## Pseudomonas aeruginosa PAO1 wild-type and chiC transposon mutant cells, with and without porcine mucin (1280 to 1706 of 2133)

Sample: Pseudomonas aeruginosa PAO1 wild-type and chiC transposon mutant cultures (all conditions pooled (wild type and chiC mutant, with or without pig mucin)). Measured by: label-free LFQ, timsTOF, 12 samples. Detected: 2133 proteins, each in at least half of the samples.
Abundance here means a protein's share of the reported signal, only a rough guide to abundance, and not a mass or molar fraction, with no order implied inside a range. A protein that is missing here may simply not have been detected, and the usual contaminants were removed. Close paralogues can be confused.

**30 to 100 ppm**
Acylphosphatase (acyP); Methyl-accepting chemotaxis protein Aer (aer); Positive alginate biosynthesis regulatory protein (algR); AmbD (ambD); N-acetylmuramoyl-L-alanine amidase (amiB); Anhydro-N-acetylmuramic acid kinase (anmK); Transcriptional activator protein anr (anr); Anaerobic and virulence modulator AnvM (anvM); Acetylpolyamine amidohydrolase 1 (aphA); Amino-acid acetyltransferase (argA); Arginine--pyruvate transaminase AruH (aruH); Probable 2-ketoarginine decarboxylase AruI (aruI); ATP synthase subunit c (atpE); Putative dehydrogenase involved in catabolism of citronellol (atuB); Biotin synthase (bioB); Morphogene protein BolA (bolA); High-affinity branched-chain amino acid transport ATP-binding protein BraG (braG); Transcriptional regulator BrlR (brlR); Cytoplasmic axial filament protein (cafA); Probable coniferyl aldehyde dehydrogenase (calB); Two-component response regulator CbrB (cbrB); Cytochrome-c oxidase (ccoN1); Cytochrome-c oxidase (ccoN2).
Protein-glutamate methylesterase/protein-glutamine glutaminase 1 (cheB1); Protein phosphatase CheZ (cheZ); Conserved cytoplasmic membrane protein, CmpX protein (cmpX); Coenzyme A biosynthesis bifunctional protein CoaBC (coaC); Dephospho-CoA kinase (coaE); Type III pantothenate kinase (coaX); 3-demethoxyubiquinol 3-hydroxylase (coq7); CsaA protein (csaA); Probable cysteine desulfurase (csd); Cis/trans isomerase (cti); Cytochrome c-type biogenesis protein CycH (cycH); Sulfate/thiosulfate import ATP-binding protein CysA (cysA); Adenosine 5'-phosphosulfate reductase (cysH); C4-dicarboxylate transport protein 2 (dctA2); GTPase Der (der); Thiol:disulfide interchange protein DsbE (dsbE); D-aminoacyl-tRNA deacylase (dtd); 1-deoxy-D-xylulose-5-phosphate synthase (dxs); Effector EagT6 (eagT6); Probable GTP-binding protein EngB (engB); Ethanolamine ammonia-lyase small subunit (eutC); 3-oxoacyl-[acyl-carrier-protein] synthase 2 (fabF2); Protein FdhE homolog (fdhE).
Formate dehydrogenase-O, major subunit (fdnG); Signal recognition particle protein (ffh); Cyclic-di-GMP receptor FimW (fimW); Flagellar L-ring protein (flgH); Flagellar hook-associated protein 1 (flgK); Flagellar hook-associated protein type 3 FlgL (flgL); Anti-sigma-28 factor (flgM); RNA polymerase sigma factor FliA (fliA); 7,8-dihydroneopterin aldolase (folB); Dihydrofolate synthase/folylpolyglutamate synthase (folC); Cell division protein FtsA (ftsA); Glycine betaine transmethylase (gbt); Glucose dehydrogenase (gcd); Glycine dehydrogenase (decarboxylating) 2 (gcvP2); Glycerol kinase 1 (glpK1); Glutaminase (glsA); Glutamate synthase large chain (gltB); Probable proton/glutamate-aspartate symporter (gltP); Serine hydroxymethyltransferase 1 (glyA1); D-glycero-beta-D-manno-heptose-1,7-bisphosphate 7-phosphatase (gmhB); Guanylate kinase (gmk); Phosphoribosyl-ATP pyrophosphatase (hisE); Homoprotocatechuate 2,3-dioxygenase (hpcB).
2-oxo-hept-3-ene-1,7-dioate hydratase (hpcG); Chaperone protein HscA homolog (hscA); Formimidoylglutamate deiminase (hutF); N-formylglutamate deformylase (hutG); Heat-shock protein IbpA (ibpA); Pyocin-S2 immunity protein (imm2); Proteinase inhibitor (inh); Catalase (katB); 3-deoxy-manno-octulosonate cytidylyltransferase (kdsB); Transcriptional activator protein LasR (lasR); D-lactate dehydrogenase (Fermentative) (ldhA); 3-isopropylmalate dehydratase large subunit (leuC); Delta(1)-pyrroline-2-carboxylate/Delta(1)-piperideine-2-carboxylate reductase (lhpD); L-lactate dehydrogenase (lldD); Apolipoprotein N-acyltransferase (lnt); Lon protease (lon); Dihydrolipoyl dehydrogenase 3 (lpd3); 1-acyl-sn-glycerol-3-phosphate acyltransferase (lptA); Lipopolysaccharide biosynthetic protein LpxO2 (lpxO2); Methionine synthase (metH); Methionine import ATP-binding protein MetN 2 (metN2); Molybdopterin synthase catalytic subunit (moaE); UDP-N-acetylmuramate--L-alanyl-gamma-D-glutamyl-meso-2,6-diaminoheptandioate ligase (mpl).
Transcriptional regulator MraZ (mraZ); Penicillin-binding protein 1A (mrcA); ATP-dependent lipid A-core flippase (msbA); Large-conductance mechanosensitive channel (mscL); Peptide methionine sulfoxide reductase MsrB (msrB); Protein-methionine-sulfoxide reductase catalytic subunit MsrP (msrP); Enolase-phosphatase E1 (mtnC); Sigma factor AlgU negative regulatory protein (mucA); UDP-N-acetylenolpyruvoylglucosamine reductase (murB); UDP-N-acetylmuramoylalanine--D-glutamate ligase (murD); UDP-N-acetylglucosamine--N-acetylmuramyl-(pentapeptide) pyrophosphoryl-undecaprenol N-acetylglucosamine transferase (murG); L-aspartate oxidase (nadB); Probable nicotinate-nucleotide adenylyltransferase (nadD); Respiratory nitrate reductase gamma chain (narI); Nitrite extrusion protein 1 (narK1); NADH dehydrogenase (ndh); Siroheme decarboxylase NirD subunit (nirD); Siroheme decarboxylase NirL subunit (nirL); Transcriptional regulator np20 (np20); Na(+)-translocating NADH-quinone reductase subunit F (nqrF); Transcriptional repressor NrdR (nrdR); Phosphatase NudJ (nudJ); GTPase Obg (obg).
Pyroglutatmate porin OpdO (opdO); Glucans biosynthesis glucosyltransferase H (opgH); WHy domain-containing protein (PA0127); 8-oxoguanine deaminase (PA0142); Adenine deaminase (PA0148); Probable two-component response regulator (PA0179); Autotransporter domain-containing protein (PA0328); Histidinol-phosphatase (PA0335); Multidrug transporter (PA0359); Probable gamma-glutamyltranspeptidase (PA0361); Ribosomal RNA small subunit methyltransferase E (PA0419); Bifunctional (P)ppGpp synthetase/guanosine-3',5'-bis(Diphosphate) 3'-pyrophosphohydrolase (PA0431); Probable transcriptional regulator (PA0436); GST N-terminal domain-containing protein (PA0467); Probable acetyltransferase (PA0483); AHS2 domain-containing protein (PA0496); Probable biotin biosynthesis protein bioH (PA0502); DAO domain-containing protein (PA0534); SnoaL-like domain-containing protein (PA0557); NAD(P)/FAD-dependent oxidoreductase (PA0559); Polymer-forming cytoskeletal protein (PA0664); Probable amidase (PA0704); Reverse transcriptase domain-containing protein (PA0715).
NAD-dependent L-serine dehydrogenase (PA0743); Tripartite tricarboxylate transporter substrate binding protein (PA0754); HDOD domain-containing protein (PA0758); Probable amino acid permease (PA0789); TenA family transcriptional regulator (PA0862); Probable transcriptional regulator (PA0876); Probable transcriptional regulator (PA0942); DUF2066 domain-containing protein (PA0946); Arsenate reductase (PA0950); Lipoprotein (PA0955); 4HBT domain-containing protein (PA0988); Probable transcriptional regulator (PA1015); Probable short-chain dehydrogenase (PA1023); Aldehyde dehydrogenase (NAD(+)) (PA1027); RES domain-containing protein (PA1030); WHy domain-containing protein (PA1035); Probable esterase (PA1047); Flagellar protein FlaG (PA1093); Peptide deformylase (PA1122); DUF2025 domain-containing protein (PA1123); Probable NAD(P)H dehydrogenase (PA1225); Thioredoxin family protein (PA1234); Probable 2-hydroxyacid dehydrogenase (PA1296).
Serine protease (PA1327); Probable short-chain dehydrogenase (PA1330); Probable short-chain dehydrogenase (PA1344); YCII domain-containing protein (PA1354); Probable siderophore receptor (PA1365); PhzF family phenazine biosynthesis protein (PA1367); Uncharacterized protein (PA1383); Probable decarboxylase (PA1417); Histidine kinase (PA1458); S58 family peptidase (PA1486); Probable carbohydrate kinase (PA1487); DUF1937 domain-containing protein (PA1492); Mucoidy inhibitor MuiA (PA1494); Probable oxidoreductase (PA1500); Probable transcriptional regulator (PA1504); 2-oxo-4-hydroxy-4-carboxy-5-ureidoimidazoline decarboxylase (PA1516); Probable acyl-CoA dehydrogenase (PA1535); FixH family protein (PA1550); Probable aldehyde dehydrogenase (PA1601); Probable hydrolase (PA1622); Uncharacterized protein PA1624 (PA1624); Probable oxidoreductase (PA1648); Type VI secretion system contractile sheath small subunit (PA1657).
Bacteriohemerythrin (PA1673); Sulfatase domain-containing protein (PA1689); Cytochrome c domain-containing protein (PA1734); 3-hydroxyacyl-CoA dehydrogenase (PA1737); Probable amidotransferase (PA1742); tRNA-(Ms[2]io[6]A)-hydroxylase (PA1790); SnoaL-like domain-containing protein (PA1817); Probable short-chain dehydrogenase (PA1828); DUF934 domain-containing protein (PA1837); DUF3509 domain-containing protein (PA1852); Probable transcriptional regulator (PA1853); Probable transcriptional regulator (PA1859); Probable oxidoreductase (PA1881); Uncharacterized protein (PA1913); Glycolipid-binding domain-containing protein (PA1994); Probable transcriptional regulator (PA2010); AHS2 domain-containing protein (PA2110); AHS1 domain-containing protein (PA2111); Uncharacterized protein PA2218 (PA2218); Gluconate 2-dehydrogenase subunit 3 family protein (PA2264); Probable glyceraldehyde-3-phosphate dehydrogenase (PA2323); ABC transporter substrate-binding protein (PA2328); Mannitol-binding protein (PA2338).
DUF3327 domain-containing protein (PA2452); Secreted protein (PA2464); Bac_luciferase domain-containing protein (PA2483); Probable ring-cleaving dioxygenase (PA2546); Probable acyl-CoA dehydrogenase (PA2550); Probable transcriptional regulator (PA2551); DUF4946 domain-containing protein (PA2559); Probable transcriptional regulator (PA2577); Uncharacterized protein PA2604 (PA2604); JmjC domain-containing protein (PA2630); Short-chain dehydrogenase (PA2662); AAA domain-containing protein (PA2707); Probable periplasmic spermidine/putrescine-binding protein (PA2711); 3-dmu-9_3-mt domain-containing protein (PA2721); Type I site-specific deoxyribonuclease (PA2732); Restriction endonuclease subunit S (PA2734); HTH merR-type domain-containing protein (PA2737); Cupin_3 domain-containing protein (PA2762); Pseudaminidase (PA2794); STAS domain-containing protein (PA2797); Probable transcriptional regulator (PA2802); Probable ATP-binding component of ABC transporter (PA2812); Probable glutathione S-transferase (PA2821).
Glutathione peroxidase (PA2826); Probable chemotaxis transducer (PA2867); PBPb domain-containing protein (PA2902); Aminotran_5 domain-containing protein (PA2958); Probable peptidase (PA2973); Probable soluble lytic transglycosylase (PA3020); HTH cro/C1-type domain-containing protein (PA3056); Metallophos domain-containing protein (PA3087); CN hydrolase domain-containing protein (PA3093); Uncharacterized oxidoreductase PA3106 (PA3106); Probable short-chain dehydrogenase (PA3128); Acyl-CoA thioesterase (PA3130); Probable short-chain dehydrogenase (PA3173); POLIIIAc domain-containing protein (PA3200); ABC_trans_aux domain-containing protein (PA3214); AB hydrolase-1 domain-containing protein (PA3238); Phosphoserine phosphatase (PA3255); Probable oxidoreductase (PA3256); Probable transcriptional regulator (PA3260); Probable TonB-dependent receptor (PA3268); Probable HIT family protein (PA3295); Outer membrane lipoprotein (PA3317); Flagellar protein FlgN (PA3352).
Secreted protein (PA3414); Probable short-chain dehydrogenase (PA3427); Putative aldolase class 2 protein PA3430 (PA3430); Alkyl hydroperoxide reductase C (PA3450); UPF0502 protein PA3453 (PA3453); Probable acyl-CoA thiolase (PA3454); Probable transcriptional regulator (PA3458); UPF0246 protein PA3539 (PA3539); Ni_hydr_CYTB domain-containing protein (PA3575); Glu_synthase domain-containing protein (PA3602); Lipoprotein NlpD/LppB homolog (PA3623); UPF0033 domain-containing protein (PA3632); Probable amino acid permease (PA3641); WG repeat-containing protein (PA3716); Uncharacterized protein (PA3720); DUF2170 family protein (PA3732); Nudix hydrolase domain-containing protein (PA3755); Isochorismatase domain-containing protein (PA3783); C4-dicarboxylate ABC transporter substrate-binding protein (PA3848); TIGR01459 family HAD-type hydrolase (PA3886); Probable transcriptional regulator (PA3895); Probable 2-hydroxyacid dehydrogenase (PA3896); DUF2076 domain-containing protein (PA3952).
Probable transcriptional regulator (PA3965); Globin domain-containing protein (PA3967); Lytic murein transglycosylase (PA3992); UPF0250 protein PA3998 (PA3998); Putative 3-methyladenine DNA glycosylase (PA4010); Lipoprotein (PA4058); DUF2796 domain-containing protein (PA4063); Probable aldehyde dehydrogenase (PA4073); Probable nonribosomal peptide synthetase (PA4078); Probable iron-sulfur protein (PA4131); HTH gntR-type domain-containing protein (PA4132); Pyr_redox_2 domain-containing protein (PA4170); Probable transcriptional regulator (PA4185); Probable AMP-binding enzyme (PA4198); Lactamase_B domain-containing protein (PA4200); Probable ATP-binding component of ABC transporter (PA4223); Phosphate transporter (PA4292); AAA domain-containing protein (PA4308); DUF1513 domain-containing protein (PA4373); Probable two-component response regulator (PA4381); Corrinoid adenosyltransferase (PA4399); Probable glutathione S-transferase (PA4401); Probable acyl-CoA dehydrogenase (PA4435).
Thioesterase domain-containing protein (PA4440); BolA family transcriptional regulator (PA4451); Probable ATP-binding component of ABC transporter (PA4456); Lipopolysaccharide export system ATP-binding protein LptB (PA4461); Nucleotide-binding protein PA4465 (PA4465); CN hydrolase domain-containing protein (PA4475); Alpha-2-macroglobulin homolog (PA4489); DUF2138 domain-containing protein (PA4491); DksA C4-type domain-containing protein (PA4577); Probable c4-dicarboxylate-binding protein (PA4616); Probable c-type cytochrome (PA4619); 2Fe-2S ferredoxin-type domain-containing protein (PA4620); Probable chemotaxis transducer (PA4633); PlsC domain-containing protein (PA4636); PhzF family phenazine biosynthesis protein (PA4716); Neutral zinc metallopeptidase (PA4717); Probable transcriptional regulator (PA4784); GP-PDE domain-containing protein (PA4792); DrsE domain-containing protein (PA4795); Glycine cleavage system protein H (PA4796); SUI1 domain-containing protein (PA4840); Znf/thioredoxin_put domain-containing protein (PA4851); Putative Fis-like DNA-binding protein (PA4853).
Histidine kinase (PA4961); Phytase-like domain-containing protein (PA4966); Esterase (PA4968); DUF3298 domain-containing protein (PA4972); Probable glycosyl transferase (PA5004); SPOR domain-containing protein (PA5052); GBBH-like_N domain-containing protein (PA5055); Poly(3-hydroxyalkanoate) granule-associated protein PhaI (PA5061); OpuAC domain-containing protein (PA5103); DUF4124 domain-containing protein (PA5122); DUF4124 domain-containing protein (PA5123); Probable transcriptional regulator (PA5179); Heat shock protein 15 (PA5195); Zn_protease domain-containing protein (PA5196); 4HBT domain-containing protein (PA5202); CYTH domain-containing protein (PA5209); EVE domain-containing protein (PA5229); HemY N-terminal domain-containing protein (PA5257); Heme biosynthesis operon protein HemX (PA5258); Transcriptional regulator SutA RNAP-binding domain-containing protein (PA5285); Probable transcriptional regulator (PA5301); Probable oxidoreductase (PA5309); Epimerase domain-containing protein (PA5343).
DUF3299 domain-containing protein (PA5423); Uncharacterized protein PA5481 (PA5481); Lipoprotein (PA5502); Probable glutamine synthetase (PA5508); Beta-lactamase domain-containing protein (PA5542); 4-amino-4-deoxychorismate lyase (pabC); DNA topoisomerase 4 subunit A (parC); 3-carboxy-cis,cis-muconate cycloisomerase (pcaB); Isochorismate pyruvate lyase (pchB); Pyochelin synthetase PchF (pchF); Pyochelin biosynthetic protein PchG (pchG); Phosphorylcholine phosphatase (pchP); Methyl-accepting chemotaxis protein PctB (pctB); 2-aminoethylphosphonate--pyruvate transaminase (phnW); Heme/hemoglobin uptake outer membrane receptor PhuR (phuR); Type IV pilus non-core minor pilin PilE (pilE); Type IV pilus inner membrane component PilM (pilM); Type IV pilus inner membrane component PilN (pilN); Type IV pilus inner membrane component PilO (pilO); Coenzyme PQQ synthesis protein B (pqqB); Anthraniloyl-CoA anthraniloyltransferase (pqsD); Ribosomal protein uL3 glutamine methyltransferase (prmB); Pyrroline-5-carboxylate reductase (proC).
Mannose-1-phosphate guanylyltransferase (pslB); PslE (pslE); Phosphocarrier protein HPr (ptsH); Formyltetrahydrofolate deformylase (purU2); L-ornithine N(5)-monooxygenase (pvdA); L-2,4-diaminobutyrate:2-ketoglutarate 4-aminotransferase, PvdH (pvdH); 5-oxoprolinase subunit A 1 (pxpA1); 5-oxoprolinase subunit A 3 (pxpA3); Dihydroorotate dehydrogenase (quinone) (pyrD); Acyl-homoserine lactone acylase QuiP (quiP); Ribosome-binding factor A (rbfA); D-ribose/D-allose-binding protein (rbsB); Ribose operon repressor RbsR (rbsR); RecBCD enzyme subunit RecB (recB); RecBCD enzyme subunit RecD (recD); ATP-dependent RNA helicase RhlB (rhlB); ATP-dependent RNA helicase RhlE (rhlE); Riboflavin biosynthesis protein RibD (ribD); Ribosome maturation factor RimM (rimM); Ribosomal protein uS12 methylthiotransferase RimO (rimO); Ribosome maturation factor RimP (rimP); Ribosomal RNA large subunit methyltransferase E (rlmE); Ribosomal RNA large subunit methyltransferase H (rlmH).
Ribosomal RNA large subunit methyltransferase J (rlmJ); Dual-specificity RNA methyltransferase RlmN (rlmN); Endolytic peptidoglycan transglycosylase RlpA (rlpA); Pseudouridine synthase RluA (rluA); Ribosomal large subunit pseudouridine synthase C (rluC); Ribosomal large subunit pseudouridine synthase E (rluE); dTDP-4-dehydrorhamnose reductase (rmlD); Ribonuclease D (rnd); Ribonuclease HI (rnhA); Ribonuclease T (rnt); RNA polymerase sigma factor RpoS (rpoS); Ribosomal RNA small subunit methyltransferase G (rsmG); Ribosomal RNA small subunit methyltransferase H (rsmH); L-serine dehydratase (sdaA); Sugar fermentation stimulation protein homolog (sfsA); Spermidine/putrescine import ATP-binding protein PotA (spuF); Stress response kinase A (srkA); Stringent starvation protein B (sspB); tRNA-specific adenosine deaminase (tadA); Thiamine-phosphate synthase (thiE); tRNA sulfurtransferase (thiI); Type VI lipase immunity protein Tli3 (tli3); Tol-Pal system protein TolR (tolR).
tRNA (guanine-N(1)-)-methyltransferase (trmD); tRNA (cytidine(34)-2-O)-methyltransferase (trmL); Anthranilate synthase component 1 (trpE); tRNA pseudouridine synthase B (truB); Toxin protein Tse5 (tse5); Type VI secretion system sheath protein TssB1 (tssB1); DNA helicase (uvrD); Lipopolysaccharide heptosyltransferase 1 (waaC); Nucleotide sugar epimerase/dehydratase WbpM (wbpM); O-antigen chain length regulator (wzz); Type II secretion system core protein G (xcpT); Exodeoxyribonuclease 7 small subunit (xseB); Cell division protein ZapA (zapA).